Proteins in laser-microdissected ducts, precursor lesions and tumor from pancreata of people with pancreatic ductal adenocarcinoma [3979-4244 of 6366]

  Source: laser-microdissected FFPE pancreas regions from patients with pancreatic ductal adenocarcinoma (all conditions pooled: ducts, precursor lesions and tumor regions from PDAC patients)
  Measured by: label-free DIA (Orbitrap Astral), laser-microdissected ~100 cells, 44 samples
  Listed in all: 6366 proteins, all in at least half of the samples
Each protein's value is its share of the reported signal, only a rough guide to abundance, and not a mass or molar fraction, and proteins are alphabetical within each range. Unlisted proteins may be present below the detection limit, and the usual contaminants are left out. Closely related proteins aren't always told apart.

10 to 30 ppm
  AAK1 AP2-associated protein kinase 1
  ABCC1 Multidrug resistance-associated protein 1
  ABCF2 ATP-binding cassette sub-family F member 2
  ACOT8 Acyl-coenzyme A thioesterase 8
  ACYP2 Acylphosphatase-2
  ADAP1 Arf-GAP with dual PH domain-containing protein 1
  ADPGK ADP-dependent glucokinase
  AGPAT2 1-acyl-sn-glycerol-3-phosphate acyltransferase beta
  AKAP1 A-kinase anchor protein 1, mitochondrial
  ALG12 Dol-P-Man:Man(7)GlcNAc(2)-PP-Dol alpha-1,6-mannosyltransferase
  ALG6 Dolichyl pyrophosphate Man9GlcNAc2 alpha-1,3-glucosyltransferase
  AMFR E3 ubiquitin-protein ligase AMFR
  ANKLE2 Ankyrin repeat and LEM domain-containing protein 2
  APAF1 Apoptotic protease-activating factor 1
  ATM Serine-protein kinase ATM
  ATP2B1 Plasma membrane calcium-transporting ATPase 1
  ATP6V1F V-type proton ATPase subunit F
  AUP1 Lipid droplet-regulating VLDL assembly factor AUP1
  B3GALT5 Beta-1,3-galactosyltransferase 5
  B3GAT3 Galactosylgalactosylxylosylprotein 3-beta-glucuronosyltransferase 3
  BCCIP BRCA2 and CDKN1A-interacting protein
  BID BH3-interacting domain death agonist
  BMS1 Ribosome biogenesis protein BMS1 homolog
  BRD1 Bromodomain-containing protein 1
  BTN3A3 Butyrophilin subfamily 3 member A3
  BUD13 BUD13 homolog
  C1orf198 Uncharacterized protein C1orf198
  C8orf33 UPF0488 protein C8orf33
  CAMK1 Calcium/calmodulin-dependent protein kinase type 1
  CAMK2G Calcium/calmodulin-dependent protein kinase type II subunit gamma
  CCDC86 Coiled-coil domain-containing protein 86
  CD248 Endosialin
  CD82 CD82 antigen
  CDC23 Cell division cycle protein 23 homolog
  CDK6 Cyclin-dependent kinase 6
  CDK7 Cyclin-dependent kinase 7
  CDS2 Phosphatidate cytidylyltransferase 2
  CELF1 CUGBP Elav-like family member 1
  CEP41 Centrosomal protein of 41 kDa
  CHMP7 Charged multivesicular body protein 7
  CIC Protein capicua homolog
  CILP Cartilage intermediate layer protein 1
  CLEC11A C-type lectin domain family 11 member A
  CLP1 Polyribonucleotide 5'-hydroxyl-kinase Clp1
  CLUAP1 Clusterin-associated protein 1
  COL11A1 Collagen alpha-1(XI) chain
  COL5A3 Collagen alpha-3(V) chain
  COQ5 2-methoxy-6-polyprenyl-1,4-benzoquinol methylase, mitochondrial
  COQ6 Ubiquinone biosynthesis monooxygenase COQ6, mitochondrial
  COQ9 Ubiquinone biosynthesis protein COQ9, mitochondrial
  COX7A2L Cytochrome c oxidase subunit 7A2-like, mitochondrial
  CRISP3 Cysteine-rich secretory protein 3
  CRMP1 Dihydropyrimidinase-related protein 1
  CWC22 Pre-mRNA-splicing factor CWC22 homolog
  CYP27A1 Sterol 26-hydroxylase, mitochondrial
  DAPK3 Death-associated protein kinase 3
  DCAF7 DDB1- and CUL4-associated factor 7
  DCAF8 DDB1- and CUL4-associated factor 8
  DDR1 Epithelial discoidin domain-containing receptor 1
  DDX10 Probable ATP-dependent RNA helicase DDX10
  DDX52 Probable ATP-dependent RNA helicase DDX52
  DENND10 DENN domain-containing protein 10
  DGKA Diacylglycerol kinase alpha
  DHX8 ATP-dependent RNA helicase DHX8
  DMBT1 Scavenger receptor cysteine-rich domain-containing protein DMBT1
  DOCK5 Dedicator of cytokinesis protein 5
  DOLPP1 Dolichyldiphosphatase 1
  DOP1B Protein DOP1B
  EARS2 Nondiscriminating glutamyl-tRNA synthetase EARS2, mitochondrial
  EEF2K Eukaryotic elongation factor 2 kinase
  EHBP1 EH domain-binding protein 1
  EIF2D Eukaryotic translation initiation factor 2D
  ENGASE Cytosolic endo-beta-N-acetylglucosaminidase
  EPB41 Protein 4.1
  FAP Prolyl endopeptidase FAP
  FBXO7 F-box only protein 7
  FCHO2 F-BAR domain only protein 2
  FMNL1 Formin-like protein 1
  FOCAD Focadhesin
  GFPT2 Glutamine--fructose-6-phosphate aminotransferase [isomerizing] 2
  GGACT Gamma-glutamylaminecyclotransferase
  GGCX Vitamin K-dependent gamma-carboxylase
  GPX7 Glutathione peroxidase 7
  GRSF1 G-rich sequence factor 1
  HAAO 3-hydroxyanthranilate 3,4-dioxygenase
  HECTD3 E3 ubiquitin-protein ligase HECTD3
  HINT3 Adenosine 5'-monophosphoramidase HINT3
  HOMER3 Homer protein homolog 3
  HOOK1 Protein Hook homolog 1
  HSDL1 Inactive hydroxysteroid dehydrogenase-like protein 1
  HSPA13 Heat shock 70 kDa protein 13
  HTT Huntingtin
  IFI35 Interferon-induced 35 kDa protein
  IGF2BP3 Insulin-like growth factor 2 mRNA-binding protein 3
  IGLV1-51 Immunoglobulin lambda variable 1-51
  INPP4B Inositol polyphosphate 4-phosphatase type II
  INTS10 Integrator complex subunit 10
  INTS13 Integrator complex subunit 13
  INTS5 Integrator complex subunit 5
  ISCA2 Iron-sulfur cluster assembly 2 homolog, mitochondrial
  ISY1 Pre-mRNA-splicing factor ISY1 homolog
  KIF3B Kinesin-like protein KIF3B
  KIFAP3 Kinesin-associated protein 3
  KRI1 Protein KRI1 homolog
  LEO1 RNA polymerase-associated protein LEO1
  LRRC8A Volume-regulated anion channel subunit LRRC8A
  LYAR Cell growth-regulating nucleolar protein
  LZTFL1 Leucine zipper transcription factor-like protein 1
  MAK16 Protein MAK16 homolog
  MAP2 Microtubule-associated protein 2
  MAP4K5 Mitogen-activated protein kinase kinase kinase kinase 5
  MAPKAPK2 MAP kinase-activated protein kinase 2
  MDC1 Mediator of DNA damage checkpoint protein 1
  MED23 Mediator of RNA polymerase II transcription subunit 23
  MELTF Melanotransferrin
  METTL26 Methyltransferase-like 26
  METTL3 N(6)-adenosine-methyltransferase catalytic subunit METTL3
  MGMT Methylated-DNA--protein-cysteine methyltransferase
  MICAL3 [F-actin]-monooxygenase MICAL3
  MORC3 MORC family CW-type zinc finger protein 3
  MRPL14 Large ribosomal subunit protein uL14m
  MRPL16 Large ribosomal subunit protein uL16m
  MRPL18 Large ribosomal subunit protein uL18m
  MRPL48 Large ribosomal subunit protein mL48
  MSLN Mesothelin
  MSRA Mitochondrial peptide methionine sulfoxide reductase
  MTHFS 5-formyltetrahydrofolate cyclo-ligase
  MYCBP2 E3 ubiquitin-protein ligase MYCBP2
  MYEF2 Myelin expression factor 2
  MYO9B Unconventional myosin-IXb
  NAA25 N-alpha-acetyltransferase 25, NatB auxiliary subunit
  NEU1 Sialidase-1
  NFKBIA NF-kappa-B inhibitor alpha
  NFU1 NFU1 iron-sulfur cluster scaffold homolog, mitochondrial
  NGEF Ephexin-1
  NOB1 RNA-binding protein NOB1
  NOC4L Nucleolar complex protein 4 homolog
  NRP2 Neuropilin-2
  NUDT9 ADP-ribose pyrophosphatase, mitochondrial
  NXN Nucleoredoxin
  OSBPL1A Oxysterol-binding protein-related protein 1
  PAAF1 Proteasomal ATPase-associated factor 1
  PALM2AKAP2 PALM2-AKAP2 fusion protein
  PANK4 4'-phosphopantetheine phosphatase
  PBRM1 Protein polybromo-1
  PHPT1 14 kDa phosphohistidine phosphatase
  PHYKPL 5-phosphohydroxy-L-lysine phospho-lyase
  PIK3C2A Phosphatidylinositol 4-phosphate 3-kinase C2 domain-containing subunit alpha
  PIK3C3 Phosphatidylinositol 3-kinase catalytic subunit type 3
  PITPNA Phosphatidylinositol transfer protein alpha isoform
  PLCD1 1-phosphatidylinositol 4,5-bisphosphate phosphodiesterase delta-1
  PLCG1 1-phosphatidylinositol 4,5-bisphosphate phosphodiesterase gamma-1
  PLCG2 1-phosphatidylinositol 4,5-bisphosphate phosphodiesterase gamma-2
  PLEKHF2 Pleckstrin homology domain-containing family F member 2
  POLD2 DNA polymerase delta subunit 2
  POP1 Ribonucleases P/MRP protein subunit POP1
  PPIP5K2 Inositol hexakisphosphate and diphosphoinositol-pentakisphosphate kinase 2
  PPM1B Protein phosphatase 1B
  PPP1R12C Protein phosphatase 1 regulatory subunit 12C
  PPP1R8 Nuclear inhibitor of protein phosphatase 1
  PPP3CB Serine/threonine-protein phosphatase 2B catalytic subunit beta isoform
  PPP4R1 Serine/threonine-protein phosphatase 4 regulatory subunit 1
  PPP6R1 Serine/threonine-protein phosphatase 6 regulatory subunit 1
  PRMT2 Protein arginine N-methyltransferase 2
  PRRC2B Protein PRRC2B
  PRTN3 Myeloblastin
  PSME3IP1 PSME3-interacting protein
  PTP4A2 Protein tyrosine phosphatase type IVA 2
  Q6ZSR9 Uncharacterized protein FLJ45252
  QPCTL Glutaminyl-peptide cyclotransferase-like protein
  QRICH1 Transcriptional regulator QRICH1
  RAB9A Ras-related protein Rab-9A
  RABEP1 Rab GTPase-binding effector protein 1
  RABGAP1L Rab GTPase-activating protein 1-like
  RABGGTB Geranylgeranyl transferase type-2 subunit beta
  RAP1GAP Rap1 GTPase-activating protein 1
  RAPH1 Ras-associated and pleckstrin homology domains-containing protein 1
  RB1 Retinoblastoma-associated protein
  RBM5 RNA-binding protein 5
  RBM6 RNA-binding protein 6
  RBM7 RNA-binding protein 7
  RFT1 Man(5)GlcNAc(2)-PP-dolichol translocation protein RFT1
  RIPK3 Receptor-interacting serine/threonine-protein kinase 3
  RNF170 E3 ubiquitin-protein ligase RNF170
  RSBN1 Lysine-specific demethylase 9
  RTF2 Replication termination factor 2
  RWDD1 RWD domain-containing protein 1
  SBNO1 Protein strawberry notch homolog 1
  SCFD2 Sec1 family domain-containing protein 2
  SDCBP2 Syntenin-2
  SEC11C Signal peptidase complex catalytic subunit SEC11C
  SEPSECS O-phosphoseryl-tRNA(Sec) selenium transferase
  SEPTIN6 Septin-6
  SERPINA12 Serpin A12
  SERPINF2 Alpha-2-antiplasmin
  SETD7 Histone-lysine N-methyltransferase SETD7
  SIRT5 NAD-dependent protein deacylase sirtuin-5, mitochondrial
  SLC12A4 Solute carrier family 12 member 4
  SLC12A7 Solute carrier family 12 member 7
  SLC37A4 Glucose-6-phosphate exchanger SLC37A4
  SLC4A2 Anion exchange protein 2
  SMAD5 Mothers against decapentaplegic homolog 5
  SMARCC1 SWI/SNF complex subunit SMARCC1
  SMC4 Structural maintenance of chromosomes protein 4
  SMG1 Serine/threonine-protein kinase SMG1
  SMYD3 Histone-lysine N-methyltransferase SMYD3
  SNAPIN SNARE-associated protein Snapin
  SORL1 Sortilin-related receptor
  SRBD1 S1 RNA-binding domain-containing protein 1
  SRCAP Helicase SRCAP
  SRPX2 Sushi repeat-containing protein SRPX2
  STK38L Serine/threonine-protein kinase 38-like
  STS Steryl-sulfatase
  STX16 Syntaxin-16
  STXBP5 Syntaxin-binding protein 5
  SUDS3 Sin3 histone deacetylase corepressor complex component SDS3
  SYNJ2 Synaptojanin-2
  SYNRG Synergin gamma
  TATDN1 Deoxyribonuclease TATDN1
  TBC1D10A TBC1 domain family member 10A
  TBC1D5 TBC1 domain family member 5
  TBRG4 FAST kinase domain-containing protein 4
  TCAF1 TRPM8 channel-associated factor 1
  TCEAL4 Transcription elongation factor A protein-like 4
  TEAD1 Transcriptional enhancer factor TEF-1
  TESC Calcineurin B homologous protein 3
  TFCP2 Alpha-globin transcription factor CP2
  TIGAR Fructose-2,6-bisphosphatase TIGAR
  TMEM115 Transmembrane protein 115
  TMSB10 Thymosin beta-10
  TNPO2 Transportin-2
  TP53BP2 Apoptosis-stimulating of p53 protein 2
  TRAF2 TNF receptor-associated factor 2
  TRAPPC2L Trafficking protein particle complex subunit 2-like protein
  TRIM2 Tripartite motif-containing protein 2
  TRIO Triple functional domain protein
  TRIP13 Pachytene checkpoint protein 2 homolog
  TRMT1L tRNA (guanine(27)-N(2))-dimethyltransferase
  TSSC4 U5 small nuclear ribonucleoprotein TSSC4
  TTC4 Tetratricopeptide repeat protein 4
  UBE2B Ubiquitin-conjugating enzyme E2 B
  UBE4B Ubiquitin conjugation factor E4 B
  UBXN7 UBX domain-containing protein 7
  UCK2 Uridine-cytidine kinase 2
  UHRF2 E3 ubiquitin-protein ligase UHRF2
  UPP1 Uridine phosphorylase 1
  UQCC2 Ubiquinol-cytochrome c reductase complex assembly factor 2
  URI1 Unconventional prefoldin RPB5 interactor 1
  USH1C Harmonin
  USP8 Ubiquitin carboxyl-terminal hydrolase 8
  UTP6 U3 small nucleolar RNA-associated protein 6 homolog
  VPS26C Vacuolar protein sorting-associated protein 26C
  VPS37A Vacuolar protein sorting-associated protein 37A
  WDR44 WD repeat-containing protein 44
  WFS1 Wolframin
  WIPI2 WD repeat domain phosphoinositide-interacting protein 2
  WTAP Pre-mRNA-splicing regulator WTAP
  XRCC4 DNA repair protein XRCC4
  XYLB Xylulose kinase
  YTHDC2 3'-5' RNA helicase YTHDC2
  ZC3HC1 Zinc finger C3HC-type protein 1
  ZFP36L2 mRNA decay activator protein ZFP36L2
  ZFP91 E3 ubiquitin-protein ligase ZFP91
  ZFPL1 Zinc finger protein-like 1
  ZMYND8 MYND-type zinc finger-containing chromatin reader ZMYND8
  ZNF622 Cytoplasmic 60S subunit biogenesis factor ZNF622